== Lipids of young mouse femoral muscle detected in positive ion mode ==

Thigh (femoral) skeletal muscle was taken from 8-week-old male C57BL/6J mice, frozen, and homogenised in isopropanol. The extract was profiled by reversed-phase liquid chromatography–mass spectrometry in positive ion mode, which favours choline-containing phospholipids, glycerolipids, sphingomyelins and acylcarnitines.

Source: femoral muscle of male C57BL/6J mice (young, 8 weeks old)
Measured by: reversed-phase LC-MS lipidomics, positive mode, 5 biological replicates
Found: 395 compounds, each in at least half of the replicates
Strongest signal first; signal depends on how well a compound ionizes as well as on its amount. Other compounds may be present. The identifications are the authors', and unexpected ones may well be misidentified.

PC 38:6
SM 18:1;O2/24:1
PC 34:1
PC 34:2
TG 54:4
PC 40:6
PC 36:1
TG 52:3
TG 54:5
TG 52:4
PC 38:5
PC 36:2
PC 40:8
PC 36:4
TG 52:2
PC 38:7
TG 54:3
SM 18:1;O2/24:0
PC 32:1
PC 38:4
SM 18:1;O2/22:0
TG 54:6
TG 50:2
TG 50:3
PC 36:3
PC 32:0
LPC 16:0
PC 34:3
SM 18:1;O2/18:0
SM with a 24:2 acyl chain
TG 52:5
SM with a 23:0 acyl chain
Coenzyme Q9
SM 18:1;O2/16:0
PC 30:1
TG 50:1
PC 38:3
PC 32:2
PC 30:0
TG 50:4
PC 40:7
PC 34:0
PC 38:8
LPC 22:6
TG 48:2
TG 56:4
PC 38:2
PC 34:4
SM with a 16:1 acyl chain
PC 36:5
TG 54:2
LPC 18:0
PC 32:3
PC 40:5
DG 36:3
LPC 18:2
TG 56:5
LPC 18:1
CAR 18:1
SM 18:1;O2/20:0
TG 48:3
DG 34:1
TG 56:7
SM with a 23:1 acyl chain
PC O-38:7
DG 36:2
TG 56:8
CAR 16:0
TG 56:3
TG 48:1
DG 34:2
PC 40:4
TG 54:7
CAR 18:2
LPC 20:4
PC 34:5
PC 40:9
TG 52:1
PC 38:1
TG 58:9
PC 35:1
CAR 18:0
SM 18:1;O2/22:1
PC 39:6
Cholesterol
PC O-38:6
PC 42:1
PC 42:6
PC 37:6
TG 58:8
SM with a 21:0 acyl chain
TG 52:6
PC O-34:0
PC 37:2
TG 53:3
PC 37:1
CAR 16:1
DG 32:0
LPC 22:5
PC 33:2
PC O-34:2
TG 50:5
TG 48:4
TG 51:3
TG 53:4
PC 40:1
PC 42:11
PC 35:2
PC O-40:6
SM 18:1;O2/18:1
CAR 20:1
LPC 16:1
SM 18:1;O2/14:0
TG 58:7
TG 51:2
SM with a 25:0 acyl chain
TG 58:10
PC 39:4
TG 53:2
PC 42:10
PC 33:1
PC 40:2
PC 42:2
TG 51:4
TG 58:4
TG 55:4
TG 55:3
PC 31:0
PC 40:3
PC 31:1
PC 37:4
SM with a 19:0 acyl chain
PC 31:2
DG 38:3
DG 36:1
PC 42:5
DG 36:4
PC 39:7
SM 22:0;O2
MG 18:0
CAR 14:0
PC 42:7
Coenzyme Q10
PC O-32:0
PC O-36:5
PC 30:2
DG 38:6
TG 53:5
TG 56:2
TG 58:5
TG 56:9
PC 33:0
CAR 16:2
PC 37:5
CAR 20:2
PC 44:12
LPC 20:3
PC O-38:5
TG 58:3
PC 35:0
TG 54:8
DG 38:2
SM with a 25:1 acyl chain
PC 36:0
DG 38:5
MG 16:0
PC 35:3
PC 35:5
LPC 17:0
DG 34:0
TG 51:5
SM 20:0;O2
GA1 24:0
PC O-36:1
CAR 14:1
SM with a 15:0 acyl chain
PC O-38:4
DG 40:7
TG 51:1
LPC 14:0
DG 32:1
TG 58:6
PC 44:2
TG 55:5
PC O-34:3
SM 18:1;O2/26:0
PC 42:3
SM 18:0;O2
DG 38:4
CAR 18:3
GA1 24:1
SM 18:1;O2/26:1
PC O-36:2
PC 32:4
PC 42:4
PC 44:11
TG 55:2
PC O-36:3
PC 39:3
CAR 18:2;O
TG 52:7
PC 37:3
CAR 18:1;O
TG 60:8
LPC 20:5
CAR 12:0
TG 54:1
DG 40:6
PC O-36:0
TG 60:9
SM with a 17:0 acyl chain
PC 44:1
PC O-40:7
DG 34:3
DG 35:2
SM 16:0;O2
CAR 14:2
CAR 20:4
PC 44:7
PC 38:0
CAR 17:0
PC O-36:4
CAR 20:5
TG 60:12
LPC 20:2
TG 50:6
PC 44:6
SM with a 26:2 acyl chain
TG 58:11
PC 40:0
TG 60:10
PC 42:9
LPC 20:1
TG 62:13
LPC 19:0
TG 53:1
TG 57:4
CAR 10:0
TG 57:3
TG 55:6
TG 48:0
MG 18:1
CAR 20:3
DG 40:5
PC 42:8
LPC 17:1
TG 56:6
SM with a 24:3 acyl chain
TG 55:7
CAR 16:0;O
TG 60:7
DG 37:2
DG 35:1
CAR 17:1
PC 39:8
LPC 20:0
TG 53:6
SM with a 25:2 acyl chain
CAR 8:0
CAR 6:0
TG 57:8
CAR 19:1
CAR 19:0
CAR 20:0
LPC O-16:0
CAR 15:0
DG 38:1
DG 40:3
TG 58:2
LPC 22:4
CAR 16:1;O
GA1 22:0
TG 62:14
CAR 12:1
DG 40:2
DG 33:1
TG 56:1
DG O-38:7
MG 18:2
DG O-38:6
TG 60:3
PC O-38:0
DG 42:6
TG 60:11
PC 37:0
TG 60:5
CAR 22:5
TG 57:5
TG 57:6
TG 60:4
TG 57:7
SM 18:1;O2/20:1
DG O-34:2
LPC 18:3
LPC 22:0
TG 51:6
DG 32:2
CAR 14:1;O
DG 37:3
TG 56:10
DG 40:4
DG O-34:1
CAR 14:0;O
TG 60:13
SM with a 18:2 acyl chain
PC O-36:7
LPC O-18:1
PC 35:4
CAR 14:2;O
TG 59:8	seen in 4 of 5
CAR 22:1
PC 42:0
CAR 16:2;O
CAR 22:4
TG 55:8
LPC O-18:2
LPC 19:1
TG 57:2
DG 42:2	seen in 4 of 5
LPC 22:1
SM with a 22:2 acyl chain
CAR 10:1
SM with a 21:1 acyl chain
DG O-40:7
TG 52:8
DG 37:1
DG 30:0
LPC 24:6
DG 35:3
PC O-38:2
CAR 15:1
TG 62:11
CAR 12:0;O
SM with a 19:1 acyl chain
LPC 25:0
TG 60:6
LPC 24:1
CAR 10:0;O
TG 51:7	seen in 4 of 5
TG 54:9
TG 59:7	seen in 4 of 5
TG 62:8
MG 16:1
DG 42:7
TG 55:1
CAR 20:1;O
PC 44:8
SM with a 15:1 acyl chain
LPC 23:0
DG 44:2	seen in 3 of 5
LPC O-18:0
TG 56:11
CAR 20:2;O
PC 44:10	seen in 3 of 5
MG 22:6
CAR 8:0;OH
CAR 13:0
SM 21:0;O2
SM with a 17:1 acyl chain
CAR 18:0;O
CAR 22:2
MG 20:4
CAR 24:1
TG 59:3	seen in 3 of 5
CAR 12:1;O
LPC O-20:0
SM with a 14:1 acyl chain
TG 58:1
DG O-32:0	seen in 4 of 5
CAR 22:3
TG 59:6
DG 33:2
LPC 21:0
MG O-18:1
TG 53:10	seen in 4 of 5
TG 62:15
CAR 8:1
TG 60:14
MG 20:1
LPC 26:1	seen in 4 of 5
DG O-32:1
CAR 13:1
DG O-36:3	seen in 4 of 5
SM with a 12:0 acyl chain
MG O-18:0
MG 17:0
CAR 9:0
CAR 20:5;OH
LPC 23:1	seen in 3 of 5
CAR 18:3;OH
MG O-18:2
CAR 7:0
CAR 9:1	seen in 4 of 5
MG O-18:3	seen in 4 of 5
CAR 7:1	seen in 4 of 5

Phosphatidylcholines lead the list, with the docosahexaenoate-rich species PC 38:6 on top, consistent with the high DHA content of rodent muscle membranes. Triacylglycerols are prominent and may partly come from fat between and within the fibres. Coenzyme Q9, the main ubiquinone of mice, is detected among the more abundant features.